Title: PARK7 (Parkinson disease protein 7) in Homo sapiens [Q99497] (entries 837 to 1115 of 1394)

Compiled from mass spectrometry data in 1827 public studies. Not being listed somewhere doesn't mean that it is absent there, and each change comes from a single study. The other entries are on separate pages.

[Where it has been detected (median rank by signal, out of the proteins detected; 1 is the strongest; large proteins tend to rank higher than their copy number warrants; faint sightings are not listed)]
RD cells (Homo sapiens with Enterovirus A71); #480 of 2600 (1 study)
Mast97 cells; #880 of 8700 (1 study)
gingival crevicular fluid (Homo sapiens with microbial community); #470 of 2500 (1 study)
subplate; #270 of 830 (1 study)
cerebral arteries; #200 of 430 (1 study)
placenta barrier model; #800 of 7000 (1 study)
skeletal muscle interstitial fluid; #190 of 380 (1 study)
SCC-25 cells; #560 of 3300 (1 study)
lymph; #160 of 250 (1 study)
fibroblasts (Homo sapiens with Human betaherpesvirus 5); #820 of 6900 (1 study)
proximal tubular epithelial cells; #790 of 6400 (1 study)
osteosarcoma cells; #840 of 7100 (1 study)
HFE145 cells; #490 of 2400 (1 study)
olfactory mucosa; #580 of 3300 (1 study)
dorsal subventricular zone; #280 of 770 (1 study)
inner annulus fibrosus; #320 of 970 (1 study)
white blood cells; #470 of 2100 (2 studies, 65 to 870)
bile duct; #530 of 2800 (2 studies, 180 to 890)
follicular fluid; #320 of 980 (1 study)
C-28/I2 cells; #640 of 3800 (1 study)
skull; #670 of 4200 (2 studies, 310 to 1000)
esophagus; #550 of 2800 (6 studies, 290 to 1100)
vertebral bone marrow; #290 of 760 (1 study)
NP/inner annulus fibrosus; #330 of 990 (1 study)
skin dermal-epidermal junction; #320 of 920 (1 study)
LS1034 cells; #930 of 7900 (1 study)
cultured adipocytes; #810 of 6000 (1 study)
vitreous humor; #250 of 560 (3 studies, 160 to 340)
medial ganglionic eminence; #290 of 760 (1 study)
wound fluid; #290 of 750 (1 study)
C-33 A cells; #390 of 1400 (1 study)
lymphoblastoid cells; #640 of 3600 (2 studies, 480 to 800)
striatum; #310 of 840 (1 study)
podocytes; #560 of 2700 (2 studies, 170 to 940)
saliva; #300 of 790 (9 studies, middle half 220 to 390)
hematopoietic stem cells; #640 of 3500 (1 study)
leukocytes; #320 of 880 (1 study)
SCC13 cells; #740 of 4400 (1 study)
amniotic fluid cells; #470 of 1800 (3 studies, 430 to 1100)
hepatic stellate cells; #900 of 6400 (1 study)
MFM223 and MDA-MB-231 cells; #930 of 6900 (1 study)
duodenum; #430 of 1500 (1 study)
upper respiratory tract swabs (Homo sapiens with Severe acute respiratory syndrome coronavirus 2); #390 of 1200 (1 study)
nucleus pulposus; #330 of 830 (1 study)
lateral ganglionic eminence; #320 of 770 (1 study)
craniopharyngioma; #690 of 3600 (1 study)
urothelial tumoroids; #710 of 3800 (1 study)
urothelial tumor cells; #700 of 3700 (1 study)
MSTO-211H spheroids; #220 of 360 (1 study)
aqueous humor; #360 of 940 (4 studies, 340 to 480)
sputum; #370 of 960 (5 studies, 250 to 660)
N/TERT-1 keratinocytes; #990 of 6900 (1 study)
MCF7 and T47D cells; #1000 of 7400 (1 study)
embryoid bodies; #1000 of 7200 (1 study)
brain parenchyma; #290 of 570 (1 study)
cerebellar white matter; #360 of 890 (1 study)
VM-Cub-1 cells; #610 of 2400 (1 study)
blood plasma; #380 of 930 (5 studies, 170 to 540)
gingival epithelial cells; #430 of 1100 (1 study)
cerebrospinal fluid; #370 of 860 (22 studies, middle half 270 to 480)
buccal epithelial cells; #270 of 440 (1 study)
prostate tumor orthograft (Homo sapiens with Mus musculus); #690 of 3000 (1 study)
LM2 cells; #1100 of 7400 (1 study)
temporal cortex; #900 of 4800 (2 studies, 800 to 1000)
osteoblasts; #1100 of 7100 (1 study)
medulla-derived Silk-Ovarioids; #320 of 580 (1 study)
hair shaft; #280 of 440 (1 study)
cortex-derived Silk-Ovarioids; #330 of 580 (1 study)
HBLAK cells; #670 of 2400 (1 study)
intestine; #680 of 2400 (2 studies, 190 to 1200)
HEK293T cells (Homo sapiens with Human immunodeficiency virus 1); #400 of 800 (1 study)
infected red blood cells (Plasmodium falciparum with Homo sapiens); #620 of 1900 (1 study)
myospheres; #710 of 2500 (1 study)
giant cell tumor of bone cells; #1200 of 7000 (1 study)
MKN45 cells; #720 of 2400 (1 study)
breast cell lines; #700 of 2300 (1 study)
urine; #660 of 2000 (7 studies, 400 to 910)
1BR3-hTERT cells; #1300 of 7400 (1 study)
NCM460 cells; #560 of 1300 (1 study)
chorionic villi; #520 of 1100 (2 studies, 510 to 530)
OV231 cells; #1300 of 7200 (1 study)
hCMEC/D3 cells; #1200 of 5500 (2 studies, 290 to 2000)
pleura; #1200 of 5500 (1 study)
NUGC-4 cells; #770 of 2300 (1 study)
uterosacral ligament; #480 of 870 (1 study)
iPSC-derived skeletal muscle cells; #550 of 1200 (1 study)
intracellular in epithelial cells (Pseudomonas aeruginosa with Homo sapiens); #1100 of 4200 (1 study)
glioblastoma stem cells; #890 of 2900 (2 studies, 220 to 1600)
induced hepatocytes; #1300 of 5900 (1 study)
spinal cord; #490 of 820 (1 study)
BPH1 cells; #680 of 1600 (1 study)
KM12L4a cells; #1300 of 5600 (1 study)
3D bone model; #1000 of 3300 (1 study)
HCCLM3 cells; #1400 of 5800 (1 study)
NCI-H929 cells; #1700 of 8500 (1 study)
PEO1 cells; #1500 of 6300 (1 study)
ileal surface epithelium; #630 of 1100 (1 study)
HFF cells infected with parasites (Toxoplasma gondii with Homo sapiens); #1200 of 4000 (1 study)
D283 Med cells; #1900 of 9600 (1 study)
JHOC-5 cells; #1700 of 6900 (2 studies, 940 to 2400)
1411H cells; #920 of 2100 (1 study)
maternal-fetal contact region; #720 of 1200 (1 study)
TIG-3 cells; #1700 of 6700 (1 study)
MDA-MB-435 cells; #1000 of 2000 (1 study)
lung microvascular endothelial cells; #1700 of 4600 (1 study)
dental plaque (microbial community with Homo sapiens); #1300 of 2500 (1 study)
low-grade serous ovarian cancer cells; #1700 of 3400 (1 study)
HLE-B3 cells; #2000 of 4600 (1 study)
Caki-2 cells; #1700 of 3300 (1 study)
iPSC-derived cardioids; #2900 of 4600 (1 study)

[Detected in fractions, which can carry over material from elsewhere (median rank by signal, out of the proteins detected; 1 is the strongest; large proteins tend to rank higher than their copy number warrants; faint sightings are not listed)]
retina, lysis buffer extract; #21 of 4400 (1 study)
hippocampus, lysis buffer extract; #26 of 4300 (1 study)
iPSC-derived astrocytes, culture medium; #33 of 3100 (1 study)
retina, RIPA buffer extract; #51 of 4600 (1 study)
seminal plasma, extracellular vesicles; #45 of 2200 (1 study)
HEK293F cells, cytosol; #56 of 2900 (1 study)
spinal cord, synaptoneurosomes; #81 of 5500 (1 study)
amniotic epithelial cells, culture medium; #34 of 890 (1 study)
N/TERT keratinocytes, culture medium; #31 of 740 (1 study)
U937 cells, culture medium; #53 of 2100 (1 study)
umbilical vein endothelial cells, culture medium; #13 of 120 (1 study)
hippocampus, RIPA buffer extract; #77 of 4200 (1 study)
BT-549 cells, extracellular vesicles; #13 of 110 (1 study)
LoVo cells, culture medium; #61 of 2100 (1 study)
frontal cortex, aggregate-depleted supernatant; #52 of 1500 (1 study)
SW480 cells, culture medium; #80 of 3700 (2 studies, 72 to 89)
HEK293 cells, soluble fraction; #88 of 4300 (1 study)
foreskin fibroblasts, cytoplasm; #100 of 5900 (1 study)
COLO 205 cells, culture medium; #65 of 2200 (1 study)
iPSC-derived motor neurons, synaptosomes; #81 of 3300 (1 study)
MDA-MB-231 cells, cytosol; #93 of 4200 (1 study)
C-33 A cells, cytoplasm; #70 of 2300 (1 study)
THP-1 cells, culture medium; #65 of 2000 (1 study)
pancreatic ductal adenocarcinoma cells, secretome; #82 of 3100 (1 study)
white matter, extracellular vesicles; #88 of 3500 (1 study)
HEK293 cells, culture medium; #75 of 2500 (1 study)
fibroblasts, cytosol (Homo sapiens with Murine respirovirus); #120 of 5900 (1 study)
brain, total lysate; #50 of 1100 (1 study)
engineered vascular tissue, soluble extract; #140 of 8100 (1 study)
amniotic mesenchymal stem cells, culture medium; #49 of 970 (1 study)
fibroblasts, cytosol; #120 of 6100 (1 study)
Expi293F cells, extracellular vesicles; #86 of 2900 (1 study)
RKO cells, culture medium; #77 of 2200 (1 study)
brain microvascular endothelial cells, culture medium; #68 of 1700 (1 study)
breast cancer cell lines, culture medium; #64 of 1500 (1 study)
HT-29 cells, culture medium; #79 of 2200 (1 study)
BxPC-3 cells, culture medium; #87 of 2600 (1 study)
induced pluripotent stem cells, culture medium; #70 of 1600 (1 study)
HEK293 cells, cytosol; #84 of 2200 (2 studies, 70 to 97)
HepaRG cells, culture medium; #47 of 640 (1 study)
MIA PaCa-2 cells, culture medium; #94 of 2600 (2 studies, 82 to 110)
apoptotic bodies, extracellular vesicles; #90 of 2200 (1 study)
Jurkat cells, extracellular vesicles; #140 of 4600 (1 study)
lung cancer cell lines, culture medium; #140 of 4100 (1 study)
pancreatic cancer cells, culture medium; #78 of 1300 (1 study)
HCT116 cells, culture medium; #110 of 2400 (2 studies, 65 to 150)
PANC-1 cells, culture medium; #100 of 2200 (2 studies, 75 to 130)
HPDE cells, culture medium; #98 of 2000 (1 study)
MEG-01 cells, secretome; #110 of 2300 (1 study)
MIA PaCa-2 cells, soluble fraction; #110 of 2000 (1 study)
pancreatic cancer stem cells, culture medium; #91 of 1400 (1 study)
Man-13 embryonic stem cells, culture medium; #120 of 2300 (1 study)
frontal cortex, high-speed pellet; #82 of 1100 (1 study)
neuroblastoma tumoroids, culture medium; #89 of 1200 (1 study)
WI-26 fibroblasts, culture medium; #120 of 2000 (1 study)
HUVEC, culture medium; #160 of 3100 (1 study)
HD-MB03 cells, nucleus; #130 of 2200 (1 study)
MCF-7 cells, culture medium; #70 of 580 (1 study)
liver, S9 fraction; #85 of 850 (1 study)
LN-308 cells, culture medium; #98 of 1100 (1 study)
fetal cortex cerebroids, cellular CHAPS-soluble fraction; #160 of 2700 (1 study)
neutrophils, cytosol; #97 of 980 (2 studies, 92 to 100)
HepG2 cells, culture medium; #100 of 1100 (1 study)
nasal epithelial cells, mucus; #200 of 4000 (1 study)
primary hepatocytes, culture medium; #94 of 870 (1 study)
THP-1 macrophages, culture medium; #100 of 970 (3 studies, 42 to 120)
BJ fibroblasts, protein aggregates; #120 of 1500 (1 study)
HEK293F cells, cytoplasm; #250 of 5700 (1 study)
pancreatic stellate cells, culture medium; #150 of 2100 (1 study)
colorectal cancer cell lines, culture medium; #210 of 4100 (1 study)
MDS-L cells, nucleus; #160 of 2400 (1 study)
PANC-1 cells, extracellular vesicles; #170 of 2500 (1 study)
MHCC97L cells, culture medium; #110 of 1100 (1 study)
lung, soluble fraction; #160 of 2300 (1 study)
HS-5 cells, culture medium; #150 of 1900 (1 study)
bronchial epithelial cells, mucus; #210 of 4000 (1 study)
HNSCC cell lines, culture medium; #190 of 3000 (1 study)
dental pulp stem cells, culture medium; #160 of 2300 (1 study)
A431 cells, culture medium; #120 of 1100 (1 study)
prostate cancer cells, culture medium; #210 of 3600 (2 studies, 110 to 310)
Caco-2 cells, culture medium; #160 of 2100 (2 studies, 150 to 180)
brain, extracellular vesicles; #180 of 2400 (2 studies, 110 to 240)
liver, RIPA-soluble fraction; #170 of 2200 (1 study)
adipocytes, culture medium; #140 of 1600 (1 study)
HCA2 fibroblasts, cytosol; #62 of 300 (1 study)
platelets, secretome; #160 of 1900 (1 study)
LS1034 cells, culture medium; #270 of 5700 (1 study)
pancreatic cancer cell lines, cell surface; #220 of 3600 (1 study)
tumoroids, culture medium; #100 of 760 (1 study)
Brodmann area 39 cortex, sarkosyl-insoluble fraction; #130 of 1200 (1 study)
SUIT-2 cells, culture medium; #170 of 1900 (1 study)
LAPC-4 cells, extracellular vesicles; #290 of 5600 (1 study)
KG-1a cells, SMA-resistant membranes; #200 of 2700 (1 study)
NGP cells, plasma membrane; #290 of 5500 (1 study)
A549 cells, cytosol; #62 of 240 (1 study)
K562 cells, NP-40-soluble fraction; #290 of 5400 (1 study)
HCT116 cells, cytoplasm; #220 of 3000 (2 studies, 100 to 340)
dermis, salt-extractable matrix; #100 of 640 (1 study)
A549 cells, cytosol (Homo sapiens with Influenza A virus); #63 of 240 (1 study)
cancer-associated fibroblasts, culture medium; #260 of 4100 (1 study)
monocyte-derived macrophages, culture medium; #120 of 930 (1 study)
substantia nigra, neuromelanin granules; #170 of 1800 (1 study)
HL-60 cells, nucleus; #180 of 1900 (1 study)
iPSC-derived astrocytes, extracellular vesicles; #250 of 3600 (1 study)
kidney organoids, cellular fraction; #270 of 4100 (1 study)
HCC4018 cells, culture medium; #160 of 1500 (1 study)
glioblastoma cells, culture medium; #200 of 2300 (2 studies, 190 to 220)
KM12L4a cells, culture medium; #220 of 2700 (1 study)
lens, urea-insoluble fraction; #86 of 400 (1 study)
3D bone model, culture medium; #200 of 2300 (1 study)
MDA-MB-468 cells, culture medium; #210 of 2400 (1 study)
myotubes, culture medium; #220 of 2500 (1 study)
OVCAR-8 cells, cell surface; #160 of 1300 (1 study)
BEAS-2B cells, cytoplasm; #270 of 3800 (1 study)
circulating angiogenic cells, culture medium; #150 of 1100 (1 study)
colorectal cancer organoids, culture medium; #270 of 3700 (1 study)
K562 cells, mitochondria soluble fraction; #210 of 2200 (1 study)
bone marrow mesenchymal stromal cells, culture medium; #200 of 1900 (1 study)
H522 cells, culture medium; #160 of 1300 (1 study)
activated naive B cells, cytoplasm; #110 of 560 (1 study)
dental calculus, insoluble fraction (microbial community with Homo sapiens); #80 of 290 (1 study)
glioma cells, extracellular vesicles; #150 of 980 (1 study)
JEG-3 cells, extracellular vesicles (Homo sapiens with Zika virus); #190 of 1600 (1 study)
angular gyrus, Sarkosyl-soluble fraction; #310 of 4000 (1 study)
appendix, lysosome-enriched fraction; #220 of 2100 (1 study)
PLB-985 cells, extracellular vesicles; #190 of 1500 (1 study)
iPSC-derived astrocytes, extracellular vesicles (Homo sapiens with JC polyomavirus); #290 of 3600 (1 study)
LN-18 cells, culture medium; #110 of 510 (1 study)
cerebrospinal fluid, bead-enriched fraction; #190 of 1500 (1 study)
JEG-3 cells, extracellular vesicles; #200 of 1600 (1 study)
stem cells from human exfoliated deciduous teeth, culture medium; #230 of 2100 (1 study)
keratinocytes, culture medium; #190 of 1400 (2 studies, 180 to 200)
endometrial stromal cells, culture medium; #130 of 620 (1 study)
T98G cells, culture medium; #110 of 450 (1 study)
CD138+ myeloma plasma cells, cell surface; #120 of 510 (1 study)
PLB-985 cells, extracellular vesicles (Homo sapiens with Aspergillus fumigatus); #210 of 1500 (1 study)
Huh7 cells, culture medium; #200 of 1400 (1 study)
blood, depleted of abundant proteins; #140 of 710 (1 study)
metastatic melanoma tissue, extracellular vesicles; #420 of 6000 (1 study)
AsPC-1 cells, culture medium; #200 of 1300 (1 study)
SH-SY5Y cells, mitochondria; #300 of 3000 (1 study)
HaCaT cells, culture medium; #180 of 1100 (3 studies, 100 to 220)
HT-29 cells, extracellular vesicles; #270 of 2300 (1 study)
NB-19 cells, culture medium; #150 of 750 (1 study)
Kelly cells, culture medium; #150 of 690 (1 study)
bronchoalveolar lavage fluid, depleted of abundant proteins; #200 of 1200 (2 studies, 160 to 230)
ASC52telo cells, extracellular vesicles; #340 of 3700 (1 study)
HEK293F cells, microsomes; #340 of 3500 (1 study)
MDA-MB-231 cells, sheddome supernatant; #260 of 2100 (1 study)
NBL-S cells, plasma membrane; #400 of 4800 (1 study)
cingulate gyrus, sarkosyl-insoluble fraction; #190 of 1100 (1 study)
SiHa cells, cytoplasm; #280 of 2200 (1 study)
leukocyte- and platelet-rich fibrin, culture medium; #180 of 900 (1 study)
NCI-H2081 cells, culture medium; #220 of 1400 (1 study)
MDA-MB-231 cells, culture medium; #310 of 2700 (3 studies, 110 to 390)
H1650 cells, culture medium; #160 of 730 (1 study)
skin, cellular extract; #230 of 1500 (1 study)
pancreatic cancer cell lines, culture medium; #330 of 2900 (2 studies, 240 to 420)
articular cartilage explants, culture medium; #130 of 460 (1 study)
HEK293 cells, nucleoplasm; #370 of 3700 (2 studies, 280 to 460)
aorta, whole extract; #220 of 1200 (1 study)
mesenchymal stromal cells, extracellular vesicles; #290 of 2200 (1 study)
frontal cortex, sarkosyl-insoluble fraction; #240 of 1400 (2 studies, 190 to 280)
cerebral cortex, synaptoneurosomes; #470 of 5400 (1 study)
DiFi cells, supermeres; #210 of 1100 (2 studies, 160 to 260)
H1703 cells, culture medium; #210 of 1100 (1 study)
kidney machine perfusate, depleted of abundant proteins; #160 of 600 (1 study)
H2228 cells, culture medium; #240 of 1300 (1 study)
HBEC34-KT cells, culture medium; #240 of 1400 (1 study)